PC 40:10

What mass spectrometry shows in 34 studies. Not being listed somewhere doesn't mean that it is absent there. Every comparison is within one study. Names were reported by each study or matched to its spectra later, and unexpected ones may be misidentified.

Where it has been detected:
blood plasma (Homo sapiens) | 8 studies
blood serum (Homo sapiens) | 4 studies
kidney (Mus musculus) | 2 studies
liver (Mus musculus) | 2 studies
skeletal muscle (Mus musculus) | 2 studies
sciatic nerve (Mus musculus) | 2 studies
blood plasma (Mus musculus) | 2 studies
eggs (Aedes albopictus) | 1 study
skeletal muscle (Danio rerio) | 1 study
Huh-7 Lok cells (Homo sapiens) | 1 study
pancreatic cyst fluid (Homo sapiens) | 1 study
prostate (Homo sapiens) | 1 study
MIA PaCa-2 cells (Homo sapiens) | 1 study
whole animal (Metacarcinus magister) | 1 study
adrenal gland (Mus musculus) | 1 study
testis (Mus musculus) | 1 study
dorsal root ganglion (Mus musculus) | 1 study
retina (Mus musculus) | 1 study
cecal contents (Mus musculus) | 1 study
cerebral cortex (Mus musculus) | 1 study
CD4+ T cells (Mus musculus) | 1 study
blood plasma (Rattus norvegicus) | 1 study
supraspinatus muscle (Rattus norvegicus) | 1 study
distal colon (Rattus norvegicus) | 1 study
liver (Rattus norvegicus) | 1 study
cultured cells (Trypanosoma brucei brucei) | 1 study

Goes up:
distal colon of rats; fish oil vs no fish oil, without tumor: 6.2× (n=3)

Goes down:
plasma of 129S1/SvImJ mice from Jackson Laboratory; high-fat diet with placebo vs chow diet: 1.6× (n=4)
plasma of 129S6/SvEvTac mice from Taconic Farms; high-fat diet with placebo vs chow diet: 1.7× (n=4)
cultured bloodstream-form Trypanosoma brucei brucei strain 427 cells; MMV688776 (0.5 µM, 5 h) vs DMSO: 2.3× (n=3)
cultured bloodstream-form Trypanosoma brucei brucei strain 427 cells; MMV689028 (0.5 µM, 5 h) vs DMSO: 2.1× (n=4)
cultured bloodstream-form Trypanosoma brucei brucei strain 427 cells; MMV689029 (0.5 µM, 5 h) vs DMSO: 2× (n=4)
left supraspinatus muscle of rats; 30 days after rotator cuff tear vs before tear: 1.9× (n=5)